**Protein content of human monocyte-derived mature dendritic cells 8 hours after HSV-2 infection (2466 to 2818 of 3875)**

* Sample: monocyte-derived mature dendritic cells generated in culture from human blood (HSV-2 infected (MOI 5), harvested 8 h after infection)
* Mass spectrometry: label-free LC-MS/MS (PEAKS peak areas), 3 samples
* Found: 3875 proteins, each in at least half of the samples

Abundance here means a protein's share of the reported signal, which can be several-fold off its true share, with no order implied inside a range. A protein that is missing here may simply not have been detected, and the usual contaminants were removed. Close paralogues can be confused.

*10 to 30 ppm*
* ABCF2 ATP-binding cassette sub-family F member 2
* ACBD5 Acyl-CoA-binding domain-containing protein 5
* ACSL5 Long-chain-fatty-acid--CoA ligase 5
* ADAM10 Disintegrin and metalloproteinase domain-containing protein 10
* ADAM17 Disintegrin and metalloproteinase domain-containing protein 17
* ADD1 Alpha-adducin
* ADI1 Acireductone dioxygenase
* AFG3L2 Mitochondrial inner membrane m-AAA protease component AFG3L2
* AFTPH Aftiphilin
* AGAP3 Arf-GAP with GTPase, ANK repeat and PH domain-containing protein 3
* AIF1 Allograft inflammatory factor 1
* ALAS1 5-aminolevulinate synthase, non-specific, mitochondrial
* ALDH3B1 Aldehyde dehydrogenase family 3 member B1
* ALG1 Chitobiosyldiphosphodolichol beta-mannosyltransferase
* AP1S1 AP-1 complex subunit sigma-1A
* APOBEC3C DNA dC->dU-editing enzyme APOBEC-3C
* ARF3 ADP-ribosylation factor 3
* ARHGAP31 Rho GTPase-activating protein 31
* ASL Argininosuccinate lyase
* ATP2B3 Plasma membrane calcium-transporting ATPase 3
* ATP2C1 Calcium-transporting ATPase type 2C member 1
* ATP6V0A1 V-type proton ATPase 116 kDa subunit a 1
* ATXN2 Ataxin-2
* AUP1 Lipid droplet-regulating VLDL assembly factor AUP1
* BAG2 BAG family molecular chaperone regulator 2
* BAG5 BAG family molecular chaperone regulator 5
* BAIAP2 BAR/IMD domain-containing adapter protein 2
* BATF3 Basic leucine zipper transcriptional factor ATF-like 3
* BCCIP BRCA2 and CDKN1A-interacting protein
* BCKDHB 2-oxoisovalerate dehydrogenase subunit beta, mitochondrial
* BCL2L11 Bcl-2-like protein 11
* BCL2L13 Bcl-2-like protein 13
* BCS1L Mitochondrial chaperone BCS1
* BDH1 D-beta-hydroxybutyrate dehydrogenase, mitochondrial
* BECN1 Beclin-1
* BET1 BET1 homolog
* BIN1 Myc box-dependent-interacting protein 1
* BIVM-ERCC5 BIVM-ERCC5 readthrough
* BLOC1S2 Biogenesis of lysosome-related organelles complex 1 subunit 2
* BLTP3B Bridge-like lipid transfer protein family member 3B
* BMP2K BMP-2-inducible protein kinase
* BST2 Bone marrow stromal antigen 2
* C8orf82 UPF0598 protein C8orf82
* CAMK1 Calcium/calmodulin-dependent protein kinase type 1
* CAPN7 Calpain-7
* CCDC124 Coiled-coil domain-containing protein 124
* CCL17 C-C motif chemokine 17
* CCZ1B Vacuolar fusion protein CCZ1 homolog B
* CD1C T-cell surface glycoprotein CD1c
* CD200R1 Cell surface glycoprotein CD200 receptor 1
* CD209 CD209 antigen
* CD36 Platelet glycoprotein 4
* CD80 T-lymphocyte activation antigen CD80
* CD82 CD82 antigen
* CDC42BPB Serine/threonine-protein kinase MRCK beta
* CDK11A Cyclin-dependent kinase 11A
* CDK2 Cyclin-dependent kinase 2
* CELF1 CUG triplet repeat RNA binding protein 1 isoform CRA_c
* CHMP3 Charged multivesicular body protein 3
* CIAO2A Cytosolic iron-sulfur assembly component 2A
* CIAO2B Cytosolic iron-sulfur assembly component 2B
* CIC Protein capicua homolog
* CLPB Mitochondrial disaggregase
* CMC1 COX assembly mitochondrial protein homolog
* CNNM4 Metal transporter CNNM4
* COG4 Conserved oligomeric Golgi complex subunit 4
* COMMD6 COMM domain-containing protein 6
* CORO7 Coronin-7
* CPM Carboxypeptidase M
* CPNE2 Copine-2
* CPSF1 Cleavage and polyadenylation specificity factor subunit 1
* CPSF3 Cleavage and polyadenylation specificity factor subunit 3
* CR1 Complement receptor type 1
* CRAT Carnitine O-acetyltransferase
* CRLF2 Cytokine receptor-like factor 2
* CSTF3 Cleavage stimulation factor subunit 3
* CYTIP Cytohesin-interacting protein
* DAGLB Sn1-specific diacylglycerol lipase beta
* DCP1A mRNA-decapping enzyme 1A
* DCPS m7GpppX diphosphatase
* DDX19B ATP-dependent RNA helicase DDX19B
* DENND4B DENN domain-containing protein 4B
* DFFA DNA fragmentation factor subunit alpha
* DHX58 ATP-dependent RNA helicase DHX58
* DIS3 Exosome complex exonuclease RRP44
* DNAH5 Dynein axonemal heavy chain 5
* DOHH Deoxyhypusine hydroxylase
* DOK1 Docking protein 1
* EBP 3-beta-hydroxysteroid-Delta(8),Delta(7)-isomerase
* EIF1AD Probable RNA-binding protein EIF1AD
* EIF1B Eukaryotic translation initiation factor 1b
* EIF2B3 Translation initiation factor eIF2B subunit gamma
* ELMOD2 ELMO domain-containing protein 2
* EMC4 ER membrane protein complex subunit 4
* EMC7 Endoplasmic reticulum membrane protein complex subunit 7
* ENPP4 Bis(5'-adenosyl)-triphosphatase ENPP4
* ETFDH Electron transfer flavoprotein-ubiquinone oxidoreductase, mitochondrial
* EXOC1 Exocyst complex component 1
* EXOC7 Exocyst complex component 7
* FAM136A Protein FAM136A
* FAM210A Protein FAM210A
* FAM91A1 Protein FAM91A1
* FDXR NADPH:adrenodoxin oxidoreductase mitochondrial
* FHOD1 FH1/FH2 domain-containing protein 1
* FLOT1 Flotillin-1
* FN3KRP Ketosamine-3-kinase
* FOXO1 Forkhead box protein O1
* FRYL Protein furry homolog-like
* FXR2 RNA-binding protein FXR2
* GALNT7 N-acetylgalactosaminyltransferase 7
* GATM Glycine amidinotransferase, mitochondrial
* GBP2 Guanylate-binding protein 2
* GCDH Glutaryl-CoA dehydrogenase, mitochondrial
* GDAP2 Ganglioside-induced differentiation-associated protein 2
* GDE1 Glycerophosphodiester phosphodiesterase 1
* GFUS GDP-L-fucose synthase
* GIGYF2 GRB10-interacting GYF protein 2
* gK Envelope glycoprotein K from Human herpesvirus 1
* GLUL Glutamine synthetase
* gM Envelope glycoprotein M from Human herpesvirus 1
* GMPS GMP synthase [glutamine-hydrolyzing]
* GOLM2 Protein GOLM2
* GOLT1B Vesicle transport protein GOT1B
* GRWD1 Glutamate-rich WD repeat-containing protein 1
* GSK3A Glycogen synthase kinase-3 alpha
* H0Y626 RING-type E3 ubiquitin transferase
* H2AC21 Histone H2A type 2-B
* HDHD5 Haloacid dehalogenase-like hydrolase domain-containing 5
* HEATR5B HEAT repeat-containing protein 5B
* HECTD1 E3 ubiquitin-protein ligase HECTD1
* HEXIM1 Protein HEXIM1
* HIBCH 3-hydroxyisobutyryl-CoA hydrolase, mitochondrial
* HINT3 Adenosine 5'-monophosphoramidase HINT3
* HOMER2 Homer protein homolog 2
* HSPBP1 Hsp70-binding protein 1
* HTATSF1 17S U2 SnRNP complex component HTATSF1
* HYPK Huntingtin-interacting protein K
* IFT25 Intraflagellar transport protein 25 homolog
* INPP1 Inositol polyphosphate 1-phosphatase
* IRF3 Interferon regulatory factor 3
* ITGA4 Integrin alpha-4
* ITPR1 Inositol 1,4,5-trisphosphate-gated calcium channel ITPR1
* ITSN1 Intersectin-1
* JMJD6 Bifunctional arginine demethylase and lysyl-hydroxylase JMJD6
* KEAP1 Kelch-like ECH-associated protein 1
* KXD1 KxDL motif-containing protein 1
* LACTB2 Endoribonuclease LACTB2
* LANCL2 LanC-like protein 2
* LARP7 La-related protein 7
* LDAH Lipid droplet-associated hydrolase
* LIPA Lysosomal acid lipase/cholesteryl ester hydrolase
* LMAN2L VIP36-like protein
* LPCAT1 Lysophosphatidylcholine acyltransferase 1
* LPGAT1 Acyl-CoA:lysophosphatidylglycerol acyltransferase 1
* LRRFIP2 Leucine-rich repeat flightless-interacting protein 2
* LRRK1 Leucine-rich repeat serine/threonine-protein kinase 1
* LUZP1 Leucine zipper protein 1
* LXN Latexin
* MAP2K2 Dual specificity mitogen-activated protein kinase kinase 2
* MAP4 Microtubule-associated protein 4
* MAP7D1 MAP7 domain-containing protein 1
* MAPKAPK2 MAP kinase-activated protein kinase 2
* MARK2 Non-specific serine/threonine protein kinase
* METAP2 Methionine aminopeptidase 2
* MFAP1 Microfibrillar-associated protein 1
* MLYCD Malonyl-CoA decarboxylase, mitochondrial
* MMGT1 ER membrane protein complex subunit 5
* MPST 3-mercaptopyruvate sulfurtransferase
* MROH1 Maestro heat-like repeat-containing protein family member 1
* MRPL15 Large ribosomal subunit protein uL15m
* MRPL24 Large ribosomal subunit protein uL24m
* MRPL45 39S ribosomal protein L45 mitochondrial
* MRPL50 Large ribosomal subunit protein mL50
* MRPL53 Large ribosomal subunit protein mL53
* MRPS18B Small ribosomal subunit protein mS40
* MRPS25 Small ribosomal subunit protein mS25
* MRPS31 Small ribosomal subunit protein mS31
* MRPS34 Small ribosomal subunit protein mS34
* MRRF Ribosome-recycling factor, mitochondrial
* MT-ND5 NADH-ubiquinone oxidoreductase chain 5
* NADK2 NAD kinase 2, mitochondrial
* NAIP Baculoviral IAP repeat-containing protein 1
* NAPG Gamma-soluble NSF attachment protein
* NASP Nuclear autoantigenic sperm protein
* NCK1 SH2/SH3 adapter protein NCK1
* NCOA5 Nuclear receptor coactivator 5
* NDUFA12 NADH dehydrogenase [ubiquinone] 1 alpha subcomplex subunit 12
* NDUFA6 NADH dehydrogenase [ubiquinone] 1 alpha subcomplex subunit 6
* NELFB Negative elongation factor B
* NENF Neudesin
* NOP58 Nucleolar protein 58
* NRP1 Neuropilin
* NT5DC1 5'-nucleotidase domain-containing protein 1
* NUCB2 Nucleobindin 2 isoform CRA_b
* NUDCD2 NudC domain-containing protein 2
* NUDT3 Diphosphoinositol polyphosphate phosphohydrolase 1
* NUMB Protein numb homolog
* NUP155 Nuclear pore complex protein Nup155
* NUP214 Nuclear pore complex protein Nup214
* OTUD6B Deubiquitinase OTUD6B
* OTULINL Inactive ubiquitin thioesterase OTULINL
* OXA1L Mitochondrial inner membrane protein OXA1L
* PALM2AKAP2 PALM2-AKAP2 fusion protein
* PAPSS1 Bifunctional 3'-phosphoadenosine 5'-phosphosulfate synthase 1
* PARP10 Poly [ADP-ribose] polymerase
* PARP12 Protein mono-ADP-ribosyltransferase PARP12
* PATL1 Protein PAT1 homolog 1
* PAXX Protein PAXX
* PDHX Pyruvate dehydrogenase protein X component, mitochondrial
* PDPR Pyruvate dehydrogenase phosphatase regulatory subunit, mitochondrial
* PDS5A Sister chromatid cohesion protein PDS5 homolog A
* PGM3 Phosphoacetylglucosamine mutase
* PIGS GPI-anchor transamidase component PIGS
* PIK3C3 Phosphatidylinositol 3-kinase
* PIPSL Putative PIP5K1A and PSMD4-like protein
* PLEKHF2 Pleckstrin homology domain-containing family F member 2
* PLSCR1 Phospholipid scramblase
* PNKD Probable thioesterase PNKD
* POLG DNA polymerase subunit gamma-1
* POLR2A DNA-directed RNA polymerase II subunit RPB1
* POLR2B DNA-directed RNA polymerase subunit beta
* POLR2G DNA-directed RNA polymerase II subunit RPB7
* PPFIA1 Liprin-alpha-1
* PPP1R8 Nuclear inhibitor of protein phosphatase 1
* PPP2R5C Serine/threonine-protein phosphatase 2A 56 kDa regulatory subunit gamma isoform
* PPP4R2 Serine/threonine-protein phosphatase 4 regulatory subunit 2
* PPP4R3A Serine/threonine-protein phosphatase 4 regulatory subunit 3A
* PRPF3 U4/U6 small nuclear ribonucleoprotein Prp3
* PRPF38A Pre-mRNA-splicing factor 38A
* PSIP1 PC4 and SFRS1-interacting protein
* PSTPIP1 Proline-serine-threonine phosphatase-interacting protein 1
* PTDSS1 Phosphatidylserine synthase 1
* PTPN2 Tyrosine-protein phosphatase non-receptor type
* PUDP Pseudouridine-5'-phosphatase
* QARS1 Glutamine--tRNA ligase
* QRICH1 Transcriptional regulator QRICH1
* QTRT1 Queuine tRNA-ribosyltransferase catalytic subunit 1
* RABEP2 Rab GTPase-binding effector protein 2
* RABGAP1L Rab GTPase-activating protein 1-like
* RAD21 Double-strand-break repair protein rad21 homolog
* RAD50 DNA repair protein RAD50
* RASA1 Ras GTPase-activating protein 1
* RASSF4 Ras association domain-containing protein 4
* RBBP9 Serine hydrolase RBBP9
* RBPJ Recombining binding protein suppressor of hairless
* RENBP N-acylglucosamine 2-epimerase
* RETSAT All-trans-retinol 13,14-reductase
* RHOB Rho-related GTP-binding protein RhoB
* RHOT2 Mitochondrial Rho GTPase 2
* RIN3 Ras and Rab interactor 3
* RINT1 RAD50-interacting protein 1
* RIT1 GTP-binding protein Rit1
* ROCK1 Rho-associated protein kinase 1
* RPIA Ribose-5-phosphate isomerase
* RTN1 Reticulon-1
* S100A13 Protein S100-A13
* SAFB2 Scaffold attachment factor B2
* SAP30BP SAP30-binding protein
* SCAMP1 Secretory carrier-associated membrane protein 1
* SCIN Scinderin
* SCRN1 Secernin-1
* SCYL2 SCY1-like protein 2
* SERPINH1 Serpin H1
* SGSH N-sulphoglucosamine sulphohydrolase
* SH3GLB2 Endophilin-B2
* SIPA1L1 Signal-induced proliferation-associated 1-like protein 1
* SKIC2 Superkiller complex protein 2
* SLC25A35 Solute carrier family 25 member 35
* SLC27A4 Long-chain fatty acid transport protein 4
* SLC66A3 Solute carrier family 66 member 3
* SMARCC1 SWI/SNF complex subunit SMARCC1
* SMG1 Serine/threonine-protein kinase SMG1
* SMG9 Nonsense-mediated mRNA decay factor SMG9
* SMNDC1 Survival of motor neuron-related-splicing factor 30
* SNAP29 Synaptosomal-associated protein 29
* SON Protein SON
* SPTB Spectrin beta chain, erythrocytic
* SRSF10 Serine/arginine-rich splicing factor 10
* ST3GAL1 CMP-N-acetylneuraminate-beta-galactosamide-alpha-2,3-sialyltransferase 1
* STARD3 StAR-related lipid transfer protein 3
* STOM Stomatin
* SULT1A3 Sulfotransferase 1A3
* SUMO1 Small ubiquitin-related modifier 1
* SYMPK Symplekin
* TACO1 Translational activator of cytochrome c oxidase 1
* TBC1D1 TBC1 domain family member 1
* TBC1D10B TBC1 domain family member 10B
* TBC1D15 TBC1 domain family member 15
* TBC1D23 TBC1 domain family member 23
* TBK1 Serine/threonine-protein kinase TBK1
* TBL1XR1 F-box-like/WD repeat-containing protein TBL1XR1
* TDRD7 Tudor domain-containing protein 7
* TFCP2 Alpha-globin transcription factor CP2
* TIAM1 Rho guanine nucleotide exchange factor TIAM1
* TIMM17B Mitochondrial import inner membrane translocase subunit Tim17-B
* TIMMDC1 Complex I assembly factor TIMMDC1, mitochondrial
* TJP2 Tight junction protein 2
* TM6SF1 Transmembrane 6 superfamily member 1
* TMEM165 Transmembrane protein 165
* TMEM192 Transmembrane protein 192
* TMEM214 Transmembrane protein 214
* TMEM41A Transmembrane protein 41A
* TMPIT Transmembrane protein 120A
* TMUB1 Transmembrane and ubiquitin-like domain-containing protein 1
* TNFSF4 Tumor necrosis factor ligand superfamily member 4
* TNKS1BP1 182 kDa tankyrase-1-binding protein
* TNPO2 Transportin-2
* TOP2B DNA topoisomerase 2
* TRAPPC1 Trafficking protein particle complex subunit 1
* TRAPPC12 Trafficking protein particle complex subunit 12
* TRAPPC4 Trafficking protein particle complex subunit 4
* TRIM56 E3 ubiquitin-protein ligase TRIM56
* TRMT1L tRNA (guanine(27)-N(2))-dimethyltransferase
* TUBGCP2 Gamma-tubulin complex component 2
* UBE2O (E3-independent) E2 ubiquitin-conjugating enzyme
* UBE3A Ubiquitin-protein ligase E3A
* UBE4A Ubiquitin conjugation factor E4 A
* UBL4A Ubiquitin-like protein 4A
* UBLCP1 Ubiquitin-like domain-containing CTD phosphatase 1
* UBQLN2 Ubiquilin-2
* UEVLD Ubiquitin-conjugating enzyme E2 variant 3
* UL14 Tegument protein UL14 from Human herpesvirus 1
* UL55 Tegument protein UL55 from Human herpesvirus 1
* UMPS Uridine 5'-monophosphate synthase
* UNC13D Protein unc-13 homolog D
* UNC45A Protein unc-45 homolog A
* USP10 Ubiquitin carboxyl-terminal hydrolase 10
* USP24 Ubiquitin carboxyl-terminal hydrolase 24
* USP25 Ubiquitin carboxyl-terminal hydrolase 25
* VAV1 Proto-oncogene vav
* VDAC3 Non-selective voltage-gated ion channel VDAC3
* VKORC1L1 Vitamin K epoxide reductase complex subunit 1-like protein 1
* VPS26B Vacuolar protein sorting-associated protein 26B
* VPS26C Vacuolar protein sorting-associated protein 26C
* VPS41 Vacuolar protein sorting-associated protein 41 homolog
* VPS45 Vacuolar protein sorting-associated protein 45
* VPS50 Syndetin
* VTI1A Vesicle transport through interaction with t-SNAREs homolog 1A
* VWA5A von Willebrand factor A domain-containing protein 5A
* WBP11 WW domain-binding protein 11
* WDR26 WD repeat-containing protein 26
* WDR48 WD repeat-containing protein 48
* WDR77 Methylosome protein WDR77
* XPO5 Exportin-5
* XPOT Exportin-T
* YARS2 Tyrosine--tRNA ligase, mitochondrial
* YBX1 Y-box-binding protein 1
* YTHDF3 YTH domain family member 3 isoform CRA_a
* YY1 Transcriptional repressor protein YY1
* ZC3H7B Zinc finger CCCH domain-containing protein 7B
* ZNF207 BUB3-interacting and GLEBS motif-containing protein ZNF207
* ZNF706 Zinc finger protein 706
* ZNFX1 NFX1-type zinc finger-containing protein 1